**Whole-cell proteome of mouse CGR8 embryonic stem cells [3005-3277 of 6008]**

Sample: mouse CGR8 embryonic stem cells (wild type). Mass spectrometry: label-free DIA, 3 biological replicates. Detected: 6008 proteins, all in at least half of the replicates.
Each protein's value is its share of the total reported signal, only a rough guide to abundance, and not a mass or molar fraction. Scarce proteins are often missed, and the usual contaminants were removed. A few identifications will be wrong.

Rank	Gene	Description	Abundance (ppm)	Seen in
3005	Enpp3	Ectonucleotide pyrophosphatase/phosphodiesterase family member 3	40	3/3
3006	Mien1	Migration and invasion enhancer 1	40	3/3
3007	Phc1	Polyhomeotic-like protein 1	40	3/3
3008	Rnf113a2	Ring finger protein 113A2	40	3/3
3009	Kmt2a	Histone-lysine N-methyltransferase 2A	40	3/3
3010	Frmd8	FERM domain-containing protein 8	40	3/3
3011	Spag9	C-Jun-amino-terminal kinase-interacting protein 4	40	3/3
3012	Vipas39	Spermatogenesis-defective protein 39 homolog	40	3/3
3013	L2hgdh	L-2-hydroxyglutarate dehydrogenase, mitochondrial	40	3/3
3014	Cep120	Centrosomal protein of 120 kDa	40	2/3
3015	Spin1	Spindlin-1	40	3/3
3016	Ndufa6	NADH dehydrogenase [ubiquinone] 1 alpha subcomplex subunit 6	40	3/3
3017	Triobp	TRIO and F-actin-binding protein	40	3/3
3018	Ghitm	Growth hormone-inducible transmembrane protein	40	3/3
3019	Jmjd1c	Probable JmjC domain-containing histone demethylation protein 2C	40	3/3
3020	Timm29	Mitochondrial import inner membrane translocase subunit Tim29	40	3/3
3021	Mrpl16	Large ribosomal subunit protein uL16m	40	3/3
3022	Ralbp1	RalA-binding protein 1	40	3/3
3023	Rpp38	Ribonuclease P protein subunit p38	40	3/3
3024	Ccnt1	Cyclin-T1	40	3/3
3025	Pofut1	GDP-fucose protein O-fucosyltransferase 1	40	3/3
3026	Eif2d	Eukaryotic translation initiation factor 2D	40	3/3
3027	Nf1	Neurofibromin	40	3/3
3028	Exosc9	Exosome complex component RRP45	40	3/3
3029	Gnas	Guanine nucleotide-binding protein G(s) subunit alpha isoforms XLas	40	3/3
3030	Ptprf	Receptor-type tyrosine-protein phosphatase F	40	3/3
3031	Cdc27	Cell division cycle protein 27 homolog	40	3/3
3032	Kdm3a	Lysine-specific demethylase 3A	40	3/3
3033	Mtmr9	Myotubularin-related protein 9	40	3/3
3034	Pbdc1	Protein PBDC1	40	3/3
3035	Xpo4	Exportin-4	40	3/3
3036	Emb	Embigin	40	3/3
3037	Senp1	Sentrin-specific protease 1	40	3/3
3038	Cers6	Ceramide synthase 6	40	3/3
3039	Plcd1	1-phosphatidylinositol 4,5-bisphosphate phosphodiesterase delta-1	40	3/3
3040	Strn3	Striatin-3	40	3/3
3041	Ap1m1	AP-1 complex subunit mu-1	40	3/3
3042	Ess2	Splicing factor ESS-2 homolog	40	3/3
3043	Dync2i2	Cytoplasmic dynein 2 intermediate chain 2	40	3/3
3044	Tsen2	tRNA-splicing endonuclease subunit Sen2	40	3/3
3045	Get4	Golgi to ER traffic protein 4 homolog	39	3/3
3046	Ehmt1	Histone-lysine N-methyltransferase EHMT1	39	3/3
3047	Mutyh	Adenine DNA glycosylase	39	3/3
3048	Poldip2	Polymerase delta-interacting protein 2	39	3/3
3049	Fam76b	Protein FAM76B	39	3/3
3050	Cit	Citron Rho-interacting kinase	39	3/3
3051	Mtmr2	Phosphatidylinositol-3,5-bisphosphate 3-phosphatase MTMR2	39	3/3
3052	Wtap	Pre-mRNA-splicing regulator WTAP	39	3/3
3053	Nkrf	NF-kappa-B-repressing factor	39	3/3
3054	Impdh1	Inosine-5'-monophosphate dehydrogenase 1	39	3/3
3055	Ahcyl1	S-adenosylhomocysteine hydrolase-like protein 1	39	3/3
3056	Ndufs5	NADH dehydrogenase [ubiquinone] iron-sulfur protein 5	39	3/3
3057	Cdk9	Cyclin-dependent kinase 9	39	3/3
3058	Hint2	Adenosine 5'-monophosphoramidase HINT2	39	3/3
3059	Shroom2	Protein Shroom2	39	3/3
3060	Kif20a	Kinesin-like protein KIF20A	39	3/3
3061	Srsf4	Serine/arginine-rich splicing factor 4	39	3/3
3062	Wdr48	WD repeat-containing protein 48	39	3/3
3063	Nbn	Nibrin	39	3/3
3064	Lsm1	U6 snRNA-associated Sm-like protein LSm1	39	3/3
3065	Trmt5	tRNA (guanine(37)-N(1))-methyltransferase	39	3/3
3066	Yap1	Transcriptional coactivator YAP1	39	3/3
3067	Zw10	Centromere/kinetochore protein zw10 homolog	39	3/3
3068	Slc16a3	Monocarboxylate transporter 4	39	3/3
3069	Tdp1	Tyrosyl-DNA phosphodiesterase 1	39	3/3
3070	Ech1	Delta(3,5)-Delta(2,4)-dienoyl-CoA isomerase, mitochondrial	39	3/3
3071	Raph1	Ras association (RalGDS/AF-6) and pleckstrin homology domains 1	39	3/3
3072	Npc1	NPC intracellular cholesterol transporter 1	39	3/3
3073	Fads1	Acyl-CoA (8-3)-desaturase	39	3/3
3074	Nxn	Nucleoredoxin	39	3/3
3075	Cep85	Centrosomal protein of 85 kDa	39	3/3
3076	Arhgap12	Rho GTPase-activating protein 12	39	3/3
3077	Epb41l5	Band 4.1-like protein 5	39	3/3
3078	Exosc1	Exosome complex component CSL4	39	3/3
3079	Add3	Gamma-adducin	39	3/3
3080	Cep43	Centrosomal protein 43	39	3/3
3081	Setd1a	Histone-lysine N-methyltransferase SETD1A	39	3/3
3082	Tbcd	Tubulin-specific chaperone D	39	3/3
3083	Tbx3	T-box transcription factor TBX3	39	3/3
3084	Med17	Mediator of RNA polymerase II transcription subunit 17	39	3/3
3085	Vps28	Vacuolar protein sorting-associated protein 28 homolog	39	3/3
3086	Aurkc	Aurora kinase C	39	3/3
3087	Nek3	Serine/threonine-protein kinase Nek3	39	3/3
3088	Tjap1	Tight junction-associated protein 1	39	3/3
3089	Tmem128	Transmembrane protein 128	39	3/3
3090	Tp53bp1	TP53-binding protein 1	39	3/3
3091	Tatdn2	TatD DNase domain-containing 2	39	3/3
3092	Cnpy4	Protein canopy homolog 4	39	3/3
3093	Arfgap2	ADP-ribosylation factor GTPase-activating protein 2	39	3/3
3094	Romo1	Reactive oxygen species modulator 1	39	2/3
3095	Ppp2r5e	Serine/threonine-protein phosphatase 2A 56 kDa regulatory subunit epsilon isoform	39	3/3
3096	Mcm10	Protein MCM10 homolog	39	3/3
3097	Coro7	Coronin-7	39	3/3
3098	Stk4	Serine/threonine-protein kinase 4	39	3/3
3099	Rpf1	Ribosome production factor 1	39	3/3
3100	Arhgef18	Rho guanine nucleotide exchange factor 18	39	3/3
3101	Pdia5	Protein disulfide-isomerase A5	38	3/3
3102	Decr2	Peroxisomal 2,4-dienoyl-CoA reductase [(3E)-enoyl-CoA-producing]	38	2/3
3103	Ndufa13	NADH dehydrogenase [ubiquinone] 1 alpha subcomplex subunit 13	38	3/3
3104	Cfap298	Cilia- and flagella-associated protein 298	38	3/3
3105	Elavl2	ELAV-like protein 2	38	3/3
3106	Eif2b1	Translation initiation factor eIF2B subunit alpha	38	3/3
3107	Adat1	tRNA-specific adenosine deaminase 1	38	3/3
3108	Ccdc43	Coiled-coil domain-containing protein 43	38	3/3
3109	Krt19	Keratin, type I cytoskeletal 19	38	3/3
3110	Czib	CXXC motif containing zinc binding protein	38	3/3
3111	Vamp8	Vesicle-associated membrane protein 8	38	3/3
3112	Tmem33	Transmembrane protein 33	38	2/3
3113	Sp2	Transcription factor Sp2	38	3/3
3114	Mrps33	Small ribosomal subunit protein mS33	38	3/3
3115	Tm9sf3	Transmembrane 9 superfamily member 3	38	3/3
3116	Ergic3	Endoplasmic reticulum-Golgi intermediate compartment protein 3	38	3/3
3117	Yju2b	Probable splicing factor YJU2B	38	3/3
3118	Znf148	Zinc finger protein 148	38	3/3
3119	Dctd	Deoxycytidylate deaminase	38	3/3
3120	Xylb	Xylulose kinase	38	3/3
3121	Gdpgp1	GDP-D-glucose phosphorylase 1	38	3/3
3122	Stat3	Signal transducer and activator of transcription 3	38	3/3
3123	Alad	Delta-aminolevulinic acid dehydratase	38	3/3
3124	Rhot2	Mitochondrial Rho GTPase 2	38	3/3
3125	Zmym2	Zinc finger MYM-type protein 2	38	3/3
3126	AU015836	AU015836 protein	38	3/3
3127	Brd8	Bromodomain-containing protein 8	38	3/3
3128	Tm9sf1	Transmembrane 9 superfamily member 1	38	3/3
3129	Mvk	Mevalonate kinase	38	3/3
3130	Mrpl1	Large ribosomal subunit protein uL1m	38	3/3
3131	Becn1	Beclin-1	38	3/3
3132	Polr2d	DNA-directed RNA polymerase II subunit RPB4	38	3/3
3133	Cdca3	Cell division cycle-associated protein 3	38	3/3
3134	Exoc8	Exocyst complex component 8	38	3/3
3135	Gns	N-acetylglucosamine-6-sulfatase	38	3/3
3136	Zscan4-ps2	Zinc finger and SCAN domain containing 4, pseudogene 3	38	3/3
3137	Mcl1	Induced myeloid leukemia cell differentiation protein Mcl-1 homolog	38	3/3
3138	Zc3h13	Zinc finger CCCH domain-containing protein 13	38	3/3
3139	Renbp	N-acylglucosamine 2-epimerase	38	3/3
3140	Fblim1	Filamin-binding LIM protein 1	38	3/3
3141	Pnkp	Bifunctional polynucleotide phosphatase/kinase	38	3/3
3142	Kdm4c	Lysine-specific demethylase 4C	38	3/3
3143	Lamtor3	Ragulator complex protein LAMTOR3	38	3/3
3144	Grn	Progranulin	38	2/3
3145	Cept1	Choline/ethanolaminephosphotransferase 1	38	3/3
3146	As3mt	Arsenite methyltransferase	38	3/3
3147	Trmt10c	tRNA methyltransferase 10 homolog C	38	3/3
3148	Maoa	Amine oxidase [flavin-containing] A	38	3/3
3149	Atl3	Atlastin-3	38	3/3
3150	Shoc2	Leucine-rich repeat protein SHOC-2	38	3/3
3151	Rab3gap2	Rab3 GTPase-activating protein non-catalytic subunit	38	3/3
3152	Ablim1	Actin-binding LIM protein 1	38	3/3
3153	Yy1	Transcriptional repressor protein YY1	38	3/3
3154	Nck1	SH2/SH3 adapter protein Nck1	38	3/3
3155	Seh1l	Nucleoporin SEH1	38	3/3
3156	Ints14	Integrator complex subunit 14	38	3/3
3157	Asl	Argininosuccinate lyase	38	3/3
3158	Mecr	Enoyl-[acyl-carrier-protein] reductase, mitochondrial	38	3/3
3159	Rlig1	RNA ligase 1	38	3/3
3160	Trmt6	tRNA (adenine(58)-N(1))-methyltransferase non-catalytic subunit TRM6	38	3/3
3161	Serpina5	Plasma serine protease inhibitor	37	3/3
3162	Cc2d1b	Coiled-coil and C2 domain-containing protein 1B	37	3/3
3163	Axin1	Axin-1	37	2/3
3164	Dnajc10	DnaJ homolog subfamily C member 10	37	3/3
3165	Clybl	Citramalyl-CoA lyase, mitochondrial	37	3/3
3166	Stam2	Signal transducing adapter molecule 2	37	3/3
3167	Ubp1	Upstream-binding protein 1	37	3/3
3168	Naxd	ATP-dependent (S)-NAD(P)H-hydrate dehydratase	37	3/3
3169	Ube3a	Ubiquitin-protein ligase E3A	37	3/3
3170	Eloa	Elongin-A	37	3/3
3171	Cox7c	Cytochrome c oxidase subunit 7C, mitochondrial	37	3/3
3172	Wnk3	Serine/threonine-protein kinase WNK3	37	3/3
3173	Hp1bp3	Heterochromatin protein 1-binding protein 3	37	3/3
3174	Trmt61a	tRNA (adenine(58)-N(1))-methyltransferase catalytic subunit TRMT61A	37	3/3
3175	Znf296	Zinc finger protein 296	37	3/3
3176	Snip1	Smad nuclear-interacting protein 1	37	3/3
3177	Usp8	Ubiquitin carboxyl-terminal hydrolase 8	37	3/3
3178	Gfpt1	Glutamine--fructose-6-phosphate aminotransferase [isomerizing] 1	37	3/3
3179	Rnaseh2b	Ribonuclease H2 subunit B	37	3/3
3180	Bin2	Bridging integrator 2	37	3/3
3181	Rap2b/Rap2c	Ras-related protein Rap-2b	37	3/3
3182	Kdm4a	Lysine-specific demethylase 4A	37	3/3
3183	Phf8	Histone lysine demethylase PHF8	37	3/3
3184	Blm	RecQ-like DNA helicase BLM	37	3/3
3185	Dcaf15	DDB1- and CUL4-associated factor 15	37	3/3
3186	Pitpnb	Phosphatidylinositol transfer protein beta isoform	37	3/3
3187	Utp23	rRNA-processing protein UTP23 homolog	37	3/3
3188	Hmox2	Heme oxygenase 2	37	3/3
3189	Ttf1	Transcription termination factor 1	37	3/3
3190	Eefsec	Selenocysteine-specific elongation factor	37	3/3
3191	Wwp2	NEDD4-like E3 ubiquitin-protein ligase WWP2	37	3/3
3192	Rab5b	Ras-related protein Rab-5B	37	3/3
3193	Ppwd1	Peptidylprolyl isomerase domain and WD repeat-containing protein 1	37	3/3
3194	Mbnl2	Muscleblind-like protein 2	37	3/3
3195	Lztfl1	Leucine zipper transcription factor-like protein 1	37	3/3
3196	Dhx16	RNA helicase	37	3/3
3197	Med27	Mediator of RNA polymerase II transcription subunit 27	37	3/3
3198	Zdbf2	DBF4-type zinc finger-containing protein 2 homolog	37	3/3
3199	Tbl2	Transducin beta-like protein 2	37	3/3
3200	Rhox5	Homeobox protein Rhox5	37	3/3
3201	Cks2	Cyclin-dependent kinases regulatory subunit 2	37	3/3
3202	Sbf2	Myotubularin-related protein 13	37	3/3
3203	Gnb4/Gnb1/Gnb2	Guanine nucleotide-binding protein subunit beta-4	37	3/3
3204	Steep1	STING ER exit protein	37	3/3
3205	Tcl1a	T-cell leukemia/lymphoma protein 1A	37	3/3
3206	Nipbl	Nipped-B-like protein	37	3/3
3207	Larp4b	La-related protein 4B	37	3/3
3208	Exoc1	Exocyst complex component 1	37	3/3
3209	Mrpl48	Large ribosomal subunit protein mL48	37	3/3
3210	Ehmt2	Histone-lysine N-methyltransferase EHMT2	37	3/3
3211	Maged1	Melanoma-associated antigen D1	37	3/3
3212	Gclc	Glutamate--cysteine ligase catalytic subunit	37	3/3
3213	Amdhd2	N-acetylglucosamine-6-phosphate deacetylase	37	3/3
3214	Ckap2l	Cytoskeleton-associated protein 2-like	37	3/3
3215	Gm10439	Predicted gene 10439	37	3/3
3216	Gon4l	GON-4-like protein	37	3/3
3217	Tubgcp3	Gamma-tubulin complex component 3	37	3/3
3218	Cope	Coatomer subunit epsilon	37	3/3
3219	Cyria/Cyrib	CYFIP-related Rac1 interactor A	36	3/3
3220	Mindy3	Ubiquitin carboxyl-terminal hydrolase MINDY-3	36	2/3
3221	Gpt2	Alanine aminotransferase 2	36	3/3
3222	Map7	Ensconsin	36	3/3
3223	Vps11	Vacuolar protein sorting-associated protein 11 homolog	36	3/3
3224	Rsbn1	Lysine-specific demethylase 9	36	3/3
3225	Polr1f	DNA-directed RNA polymerase I subunit RPA43	36	3/3
3226	Mrpl23	Large ribosomal subunit protein uL23m	36	3/3
3227	Ndufaf7	Protein arginine methyltransferase NDUFAF7, mitochondrial	36	3/3
3228	Uba5	Ubiquitin-like modifier-activating enzyme 5	36	3/3
3229	Wdr26	WD repeat-containing protein 26	36	3/3
3230	Sox15	Transcription factor SOX-15	36	3/3
3231	Gpx1	Glutathione peroxidase 1	36	3/3
3232	Ccdc91	Coiled-coil domain-containing protein 91	36	2/3
3233	Fgd1	FYVE, RhoGEF and PH domain-containing protein 1	36	3/3
3234	Itga3	Integrin alpha-3	36	3/3
3235	Spg7	Mitochondrial inner membrane m-AAA protease component paraplegin	36	3/3
3236	Iqgap2	Ras GTPase-activating-like protein IQGAP2	36	3/3
3237	Vma12	Vacuolar ATPase assembly protein VMA12	36	3/3
3238	Rbm6	RNA-binding motif protein 6	36	3/3
3239	Eps8l2	Epidermal growth factor receptor kinase substrate 8-like protein 2	36	3/3
3240	Xrcc4	DNA repair protein XRCC4	36	3/3
3241	Marchf5	E3 ubiquitin-protein ligase MARCHF5	36	3/3
3242	Mrpl58	Large ribosomal subunit protein mL62	36	3/3
3243	Fdft1	Squalene synthase	36	3/3
3244	Galt	Galactose-1-phosphate uridylyltransferase	36	3/3
3245	Tfcp2l1	Transcription factor CP2-like protein 1	36	3/3
3246	Nceh1	Neutral cholesterol ester hydrolase 1	36	3/3
3247	Aldh1b1	Aldehyde dehydrogenase X, mitochondrial	36	3/3
3248	Acadl	Long-chain specific acyl-CoA dehydrogenase, mitochondrial	36	3/3
3249	Yrdc	Threonylcarbamoyl-AMP synthase	36	3/3
3250	Ilk	Scaffold protein ILK	36	3/3
3251	Fyttd1	UAP56-interacting factor	36	3/3
3252	Nfx1	Transcriptional repressor NF-X1	36	3/3
3253	Atp6v0d1	V-type proton ATPase subunit d 1	36	3/3
3254	Cetn2	Centrin-2	36	3/3
3255	Ctu2	Cytoplasmic tRNA 2-thiolation protein 2	36	3/3
3256	Dpysl5	Dihydropyrimidinase-related protein 5	36	3/3
3257	Inpp5f	Phosphatidylinositide phosphatase SAC2	36	3/3
3258	Bckdhb	2-oxoisovalerate dehydrogenase subunit beta, mitochondrial	36	3/3
3259	Rpp40	Ribonuclease P protein subunit p40	35	3/3
3260	Etnk1	Ethanolamine kinase 1	35	3/3
3261	Ociad1	OCIA domain-containing protein 1	35	3/3
3262	Glb1	Beta-galactosidase	35	3/3
3263	Aip	AH receptor-interacting protein	35	3/3
3264	Gsk3a	Glycogen synthase kinase-3 alpha	35	3/3
3265	Thoc6	THO complex subunit 6 homolog	35	3/3
3266	Nfxl1	Nuclear transcription factor, X-box-binding-like 1	35	3/3
3267	Ppp4r3a	Serine/threonine-protein phosphatase 4 regulatory subunit 3A	35	3/3
3268	Tbpl1	TATA box-binding protein-like 1	35	3/3
3269	Polr3c	DNA-directed RNA polymerase III subunit RPC3	35	3/3
3270	N4bp2	NEDD4-binding protein 2	35	3/3
3271	Mapkapk5	MAP kinase-activated protein kinase 5	35	3/3
3272	Strip1	Striatin-interacting protein 1	35	3/3
3273	Man2b1	Lysosomal alpha-mannosidase	35	3/3
3274	Mettl27	Methyltransferase-like 27	35	3/3
3275	Wdr45b	WD repeat domain phosphoinositide-interacting protein 3	35	3/3
3276	Nedd1	Protein NEDD1	35	3/3
3277	Spats2	Spermatogenesis-associated serine-rich protein 2	35	3/3